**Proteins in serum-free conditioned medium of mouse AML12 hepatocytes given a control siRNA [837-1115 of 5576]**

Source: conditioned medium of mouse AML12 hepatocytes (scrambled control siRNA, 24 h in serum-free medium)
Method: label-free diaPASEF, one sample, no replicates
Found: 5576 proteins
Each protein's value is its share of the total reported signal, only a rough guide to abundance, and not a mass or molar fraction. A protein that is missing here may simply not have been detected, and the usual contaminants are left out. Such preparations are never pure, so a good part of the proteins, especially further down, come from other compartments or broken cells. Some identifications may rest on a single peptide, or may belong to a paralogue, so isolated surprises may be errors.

Phf5a (PHD finger-like domain-containing protein 5A): 0.025%; Hsph1 (Heat shock protein 105 kDa): 0.025%; Cirbp (Cold-inducible RNA-binding protein): 0.025%; Dpy30 (Protein dpy-30 homolog): 0.025%; Eda2r (Tumor necrosis factor receptor superfamily member 27): 0.025%; Pgls (6-phosphogluconolactonase): 0.025%; Gnb1/Gnb2 (Guanine nucleotide-binding protein G(I)/G(S)/G(T) subunit beta-1): 0.025%; Gnb2 (Guanine nucleotide-binding protein G(I)/G(S)/G(T) subunit beta-2): 0.025%; Txnl1 (Thioredoxin-like protein 1): 0.025%; Mapk3 (Mitogen-activated protein kinase 3): 0.025%; Nedd8 (Ubiquitin-like protein NEDD8): 0.025%; Dnaja2 (DnaJ homolog subfamily A member 2): 0.025%; Trap1 (Heat shock protein 75 kDa, mitochondrial): 0.025%; Ruvbl1 (RuvB-like 1): 0.025%.
Rnps1 (RNA-binding protein with serine-rich domain 1): 0.024%; Gdi2 (Rab GDP dissociation inhibitor beta): 0.024%; Psma5 (Proteasome subunit alpha type-5): 0.024%; Rala/Ralb (Ras-related protein Ral-A): 0.024%; Gtf2i (General transcription factor II-I): 0.024%; Nelfe (Negative elongation factor E): 0.024%; Cetn3 (Centrin-3): 0.024%; Hcfc1 (Host cell factor 1): 0.024%; Dusp3 (Dual specificity protein phosphatase 3): 0.024%; Cab39 (Calcium-binding protein 39): 0.024%; Ctsl (Procathepsin L): 0.024%; Znf629 (Zinc finger protein 629): 0.024%; Tnks1bp1 (182 kDa tankyrase-1-binding protein): 0.024%; Smtn (Smoothelin): 0.024%.
Btf3 (Transcription factor BTF3): 0.024%; Thoc2 (THO complex subunit 2): 0.024%; Trnt1 (CCA tRNA nucleotidyltransferase 1, mitochondrial): 0.024%; Irf2bp2 (Interferon regulatory factor 2-binding protein 2): 0.024%; Gstm1/Gstm2/Gstm5 (Glutathione S-transferase Mu 1): 0.024%; Rps27 (Small ribosomal subunit protein eS27): 0.024%; Stub1 (E3 ubiquitin-protein ligase CHIP): 0.024%; Fkbp4 (Peptidyl-prolyl cis-trans isomerase FKBP4): 0.024%; Prkcsh (Glucosidase 2 subunit beta): 0.024%; Nhp2 (H/ACA ribonucleoprotein complex subunit 2): 0.024%; Rps17 (Small ribosomal subunit protein eS17): 0.024%; Ctbp2 (C-terminal-binding protein 2): 0.023%; Stam (Signal transducing adapter molecule 1): 0.023%; Dr1 (Protein Dr1): 0.023%.
Gfer (FAD-linked sulfhydryl oxidase ALR): 0.023%; Pcolce (Procollagen C-endopeptidase enhancer 1): 0.023%; Hnf1a (Hepatocyte nuclear factor 1-alpha): 0.023%; Ube2k (Ubiquitin-conjugating enzyme E2 K): 0.023%; Abhd14b (Putative protein-lysine deacylase ABHD14B): 0.023%; Mphosph10 (U3 small nucleolar ribonucleoprotein protein MPP10): 0.023%; Bag2 (BAG family molecular chaperone regulator 2): 0.023%; Sptbn1 (Spectrin beta chain, non-erythrocytic 1): 0.023%; Mapk1 (Mitogen-activated protein kinase 1): 0.023%; Aldh1a1 (Aldehyde dehydrogenase 1A1): 0.023%; Gdi1/Gdi2 (Rab GDP dissociation inhibitor alpha): 0.023%; Tcp1 (T-complex protein 1 subunit alpha): 0.023%; Snx2 (Sorting nexin-2): 0.023%; Hnrnpa0 (Heterogeneous nuclear ribonucleoprotein A0): 0.023%.
Pls1/Pls3 (Plastin-1): 0.023%; Pdap1 (28 kDa heat- and acid-stable phosphoprotein): 0.023%; Cap1 (Adenylyl cyclase-associated protein 1): 0.023%; Nedd4 (E3 ubiquitin-protein ligase NEDD4): 0.023%; Srsf4 (Serine/arginine-rich splicing factor 4): 0.023%; Arpc5 (Actin-related protein 2/3 complex subunit 5): 0.023%; Npm3 (Nucleoplasmin-3): 0.023%; Spp2 (Secreted phosphoprotein 24): 0.023%; Znf638 (Zinc finger protein 638): 0.023%; Arpc2 (Actin-related protein 2/3 complex subunit 2): 0.023%; St6gal1 (Beta-galactoside alpha-2,6-sialyltransferase 1): 0.023%; Atxn2l (Ataxin-2-like protein): 0.022%; Galk1 (Galactokinase): 0.022%; Scpep1 (Retinoid-inducible serine carboxypeptidase): 0.022%.
Cnn3 (Calponin-3): 0.022%; Hexim1 (Protein HEXIM1): 0.022%; Chmp3 (Charged multivesicular body protein 3): 0.022%; Fnbp1l (Formin-binding protein 1-like): 0.022%; Supt16h (FACT complex subunit SPT16): 0.022%; Nrxn3 (Neurexin-3): 0.022%; Abcf1 (ATP-binding cassette sub-family F member 1): 0.022%; Raver1 (Ribonucleoprotein PTB-binding 1): 0.022%; Ncald (Neurocalcin-delta): 0.022%; Glg1 (Golgi apparatus protein 1): 0.022%; Furin (Furin): 0.022%; RTRAF (RNA transcription, translation and transport factor protein): 0.022%; Ftsj3 (pre-rRNA 2'-O-ribose RNA methyltransferase FTSJ3): 0.022%; Arpin (Arpin): 0.022%.
Snx9 (Sorting nexin-9): 0.022%; Ubxn2b (UBX domain-containing protein 2B): 0.022%; Lrrfip1 (Leucine-rich repeat flightless-interacting protein 1): 0.022%; Ppp1r14b (Protein phosphatase 1 regulatory subunit 14B): 0.022%; Nherf2 (Na(+)/H(+) exchange regulatory cofactor NHE-RF2): 0.022%; G6pdx (Glucose-6-phosphate 1-dehydrogenase X): 0.022%; Cdc73 (Parafibromin): 0.022%; Cavin2 (Caveolae-associated protein 2): 0.022%; Rab38 (Ras-related protein Rab-38): 0.022%; Plcb3 (1-phosphatidylinositol 4,5-bisphosphate phosphodiesterase beta-3): 0.022%; Eml4 (Echinoderm microtubule-associated protein-like 4): 0.021%; Mmp14 (Matrix metalloproteinase-14): 0.021%; Map2k1/Map2k2 (Dual specificity mitogen-activated protein kinase kinase 1): 0.021%; Aip (AH receptor-interacting protein): 0.021%.
Ddx5 (Probable ATP-dependent RNA helicase DDX5): 0.021%; Cript (Cysteine-rich PDZ-binding protein): 0.021%; Mat2a (S-adenosylmethionine synthase isoform type-2): 0.021%; Zfp91 (E3 ubiquitin-protein ligase ZFP91): 0.021%; Larp4b (La-related protein 4B): 0.021%; Anxa8 (Annexin A8): 0.021%; Washc2 (WASH complex subunit 2): 0.021%; Zc3h18 (Zinc finger CCCH domain-containing protein 18): 0.021%; Zranb2 (Zinc finger Ran-binding domain-containing protein 2): 0.021%; Ddx3x (ATP-dependent RNA helicase DDX3X): 0.021%; Ehbp1l1 (EH domain-binding protein 1-like protein 1): 0.021%; Col4a3 (Collagen alpha-3(IV) chain): 0.021%; Lrrc47 (Leucine-rich repeat-containing protein 47): 0.021%; Cenpv (Centromere protein V): 0.021%.
Ddx46 (Probable ATP-dependent RNA helicase DDX46): 0.021%; Palmd (Palmdelphin): 0.021%; Ppp1cb (Serine/threonine-protein phosphatase PP1-beta catalytic subunit): 0.021%; Prdx3 (Thioredoxin-dependent peroxide reductase, mitochondrial): 0.021%; Vwa5a (von Willebrand factor A domain-containing protein 5A): 0.021%; Eno3 (Beta-enolase): 0.021%; Krr1 (KRR1 small subunit processome component homolog): 0.021%; Tomm34 (Mitochondrial import receptor subunit TOM34): 0.021%; Cct7 (T-complex protein 1 subunit eta): 0.021%; Mst1 (Hepatocyte growth factor-like protein): 0.021%; Snx12 (Sorting nexin-12): 0.021%; Ppic (Peptidyl-prolyl cis-trans isomerase C): 0.021%; Dlk2 (Protein delta homolog 2): 0.021%; Dnmt1 (DNA (cytosine-5)-methyltransferase 1): 0.021%.
Hspd1 (60 kDa heat shock protein, mitochondrial): 0.021%; Vcpip1 (Deubiquitinating protein VCPIP1): 0.021%; Gdf15 (Growth/differentiation factor 15): 0.021%; Vta1 (Vacuolar protein sorting-associated protein VTA1 homolog): 0.02%; Nipbl (Nipped-B-like protein): 0.02%; Ash2l (Set1/Ash2 histone methyltransferase complex subunit ASH2): 0.02%; Mrpl12 (Large ribosomal subunit protein bL12m): 0.02%; Cks1b (Cyclin-dependent kinases regulatory subunit 1): 0.02%; Snd1 (Staphylococcal nuclease domain-containing protein 1): 0.02%; Trmt112 (Multifunctional methyltransferase subunit TRM112-like protein): 0.02%; Gnpnat1 (Glucosamine 6-phosphate N-acetyltransferase): 0.02%; Brk1 (Protein BRICK1): 0.02%; Cct5 (T-complex protein 1 subunit epsilon): 0.02%; Sfr1 (Swi5-dependent recombination DNA repair protein 1 homolog): 0.02%.
Magoh/Magohb (Protein mago nashi homolog): 0.02%; Fis1 (Mitochondrial fission 1 protein): 0.02%; Ciapin1 (Anamorsin): 0.02%; Lin7c (Protein lin-7 homolog C): 0.02%; Csf1 (Macrophage colony-stimulating factor 1): 0.02%; Srpk2 (SRSF protein kinase 2): 0.02%; Ak3 (GTP:AMP phosphotransferase AK3, mitochondrial): 0.02%; Ppp1r1b (Protein phosphatase 1 regulatory subunit 1B): 0.02%; Rpl28 (Large ribosomal subunit protein eL28): 0.02%; Pdcd10 (Programmed cell death protein 10): 0.02%; Mecp2 (Methyl-CpG-binding protein 2): 0.02%; Mcm7 (DNA replication licensing factor MCM7): 0.02%; Cd276 (CD276 antigen): 0.02%; Ubqln2 (Ubiquilin-2): 0.02%.
Syap1 (Synapse-associated protein 1): 0.02%; Mgp (Matrix Gla protein): 0.02%; Crkl (Crk-like protein): 0.02%; Actr1a (Alpha-centractin): 0.02%; Cwc27 (Spliceosome-associated protein CWC27 homolog): 0.02%; Septin2 (Septin-2): 0.02%; Gclc (Glutamate--cysteine ligase catalytic subunit): 0.02%; Cdc42 (Cell division control protein 42 homolog): 0.02%; Pdlim5 (PDZ and LIM domain protein 5): 0.02%; Gtf2a1 (Transcription initiation factor IIA subunit 1): 0.02%; Gclm (Glutamate--cysteine ligase regulatory subunit): 0.02%; Rps24 (Small ribosomal subunit protein eS24): 0.02%; Sorbs1 (Sorbin and SH3 domain-containing protein 1): 0.019%; Ctnnbl1 (Beta-catenin-like protein 1): 0.019%.
Rps27l (Small ribosomal subunit protein eS27-like): 0.019%; Wdr1 (WD repeat-containing protein 1): 0.019%; Rab1b (Ras-related protein Rab-1B): 0.019%; Tbcc (Tubulin-specific chaperone C): 0.019%; Nop14 (Nucleolar protein 14): 0.019%; Mesd (LRP chaperone MESD): 0.019%; Atp1a1 (Sodium/potassium-transporting ATPase subunit alpha-1): 0.019%; Exosc5 (Exosome complex component RRP46): 0.019%; Stx12 (Syntaxin-12): 0.019%; Tprkb (EKC/KEOPS complex subunit Tprkb): 0.019%; Rpl13a (Large ribosomal subunit protein uL13): 0.019%; Nck1 (SH2/SH3 adapter protein Nck1): 0.019%; Ilf2 (Interleukin enhancer-binding factor 2): 0.019%; Leo1 (RNA polymerase-associated protein LEO1): 0.019%.
Myo5b/Myo5a (Unconventional myosin-Vb): 0.019%; Rars1 (Arginine--tRNA ligase, cytoplasmic): 0.019%; Lmcd1 (LIM and cysteine-rich domains protein 1): 0.019%; Rpl14 (Large ribosomal subunit protein eL14): 0.019%; Eif4ebp1 (Eukaryotic translation initiation factor 4E-binding protein 1): 0.019%; Slc25a24 (Mitochondrial adenyl nucleotide antiporter SLC25A24): 0.019%; Actr3 (Actin-related protein 3): 0.019%; Cdk12 (Cyclin-dependent kinase 12): 0.019%; Tubb2a/Tubb2b (Tubulin beta-2A chain): 0.019%; Psma7 (Proteasome subunit alpha type-7): 0.019%; Zc3h14 (Zinc finger CCCH domain-containing protein 14): 0.019%; Tsen34/Akap8 (tRNA-splicing endonuclease subunit Sen34): 0.019%; Slc25a5 (ADP/ATP translocase 2): 0.019%; Esd (S-formylglutathione hydrolase): 0.019%.
Cyb5r3 (NADH-cytochrome b5 reductase 3): 0.019%; Sptan1 (Spectrin alpha chain, non-erythrocytic 1): 0.019%; Pcnp (PEST proteolytic signal-containing nuclear protein): 0.019%; Igsf8 (Immunoglobulin superfamily member 8): 0.019%; Prpf40a (Pre-mRNA-processing factor 40 homolog A): 0.019%; Plin3 (Perilipin-3): 0.019%; Bag1 (BAG family molecular chaperone regulator 1): 0.019%; Stk24/Stk25 (Serine/threonine-protein kinase 24): 0.019%; Psmd3 (26S proteasome non-ATPase regulatory subunit 3): 0.019%; Crk (Adapter molecule crk): 0.019%; Eif3d (Eukaryotic translation initiation factor 3 subunit D): 0.019%; Gsta4 (Glutathione S-transferase A4): 0.019%; Wbp11 (WW domain-binding protein 11): 0.019%; Ppig (Peptidyl-prolyl cis-trans isomerase G): 0.019%.
Tsn (Translin): 0.019%; Cbfb (Core-binding factor subunit beta): 0.019%; Sec22b (Vesicle-trafficking protein SEC22b): 0.019%; Chfr (E3 ubiquitin-protein ligase CHFR): 0.018%; Ide (Insulin-degrading enzyme): 0.018%; Rsrc1 (Serine/Arginine-related protein 53): 0.018%; Vars1 (Valine--tRNA ligase): 0.018%; Rbpms (RNA-binding protein with multiple splicing): 0.018%; Lig1 (DNA ligase 1): 0.018%; Ube2d3/Ube2d1/Ube2d2 (Ubiquitin-conjugating enzyme E2 D3): 0.018%; Cars1 (Cysteine--tRNA ligase, cytoplasmic): 0.018%; Pak2 (Serine/threonine-protein kinase PAK 2): 0.018%; Heatr3 (HEAT repeat-containing protein 3): 0.018%; Igf2bp1 (Insulin-like growth factor 2 mRNA-binding protein 1): 0.018%.
Aif1l (Allograft inflammatory factor 1-like): 0.018%; Tra2b (Transformer-2 protein homolog beta): 0.018%; Ppm1l (Protein phosphatase 1L): 0.018%; Wdr13 (WD repeat-containing protein 13): 0.018%; Dnajb4 (DnaJ homolog subfamily B member 4): 0.018%; Gga1 (ADP-ribosylation factor-binding protein GGA1): 0.018%; Rack1 (Small ribosomal subunit protein RACK1): 0.018%; Thoc1 (THO complex subunit 1): 0.018%; Tor1aip1 (Torsin-1A-interacting protein 1): 0.018%; Spart (Spartin): 0.018%; Tln1 (Talin-1): 0.018%; Ndrg1 (Protein NDRG1): 0.018%; Fjx1 (Four-jointed box protein 1): 0.018%; Gsr (Glutathione reductase, mitochondrial): 0.018%.
Pklr (Pyruvate kinase PKLR): 0.018%; Nup50 (Nuclear pore complex protein Nup50): 0.018%; Slk (STE20-like serine/threonine-protein kinase): 0.018%; Thop1 (Thimet oligopeptidase): 0.018%; Tpd52l1 (Tumor protein D53): 0.018%; Bin1 (Myc box-dependent-interacting protein 1): 0.018%; Psmb4 (Proteasome subunit beta type-4): 0.018%; Srm (Spermidine synthase): 0.018%; Casp8 (Caspase-8): 0.018%; Ist1 (IST1 homolog): 0.018%; Spag7 (Sperm-associated antigen 7): 0.018%; Ate1 (Arginyl-tRNA--protein transferase 1): 0.018%; Akr1e2 (1,5-anhydro-D-fructose reductase): 0.018%; Lman2 (Vesicular integral-membrane protein VIP36): 0.018%.
Nutf2 (Nuclear transport factor 2): 0.018%; Npc1 (NPC intracellular cholesterol transporter 1): 0.018%; Tmprss11b (Transmembrane protease serine 11B-like protein): 0.018%; Pnp (Purine nucleoside phosphorylase): 0.018%; Mark2 (Serine/threonine-protein kinase MARK2): 0.018%; Rcc1 (Regulator of chromosome condensation): 0.018%; Serf2 (Small EDRK-rich factor 2): 0.018%; Pcbd1 (Pterin-4-alpha-carbinolamine dehydratase): 0.018%; Chchd4 (Mitochondrial intermembrane space import and assembly protein 40): 0.018%; Rbm42 (RNA-binding protein 42): 0.018%; Got1 (Aspartate aminotransferase, cytoplasmic): 0.017%; Gtpbp4 (GTP-binding protein 4): 0.017%; Nup85 (Nuclear pore complex protein Nup85): 0.017%; Rwdd1 (RWD domain-containing protein 1): 0.017%.
Q3TQI7 (Splicing factor C9orf78 homolog): 0.017%; Apip (Methylthioribulose-1-phosphate dehydratase): 0.017%; Dctn3 (Dynactin subunit 3): 0.017%; Snx6 (Sorting nexin-6): 0.017%; Otud4 (OTU domain-containing protein 4): 0.017%; Cxcl17 (C-X-C motif chemokine 17): 0.017%; Gtf2b (Transcription initiation factor IIB): 0.017%; Sdhaf4 (Succinate dehydrogenase assembly factor 4, mitochondrial): 0.017%; Pik3ip1 (Phosphoinositide-3-kinase-interacting protein 1): 0.017%; Nsun2 (RNA cytosine C(5)-methyltransferase NSUN2): 0.017%; Gpalpp1 (GPALPP motifs-containing protein 1): 0.017%; Ptpa (Serine/threonine-protein phosphatase 2A activator): 0.017%; Supt5h (Transcription elongation factor SPT5): 0.017%.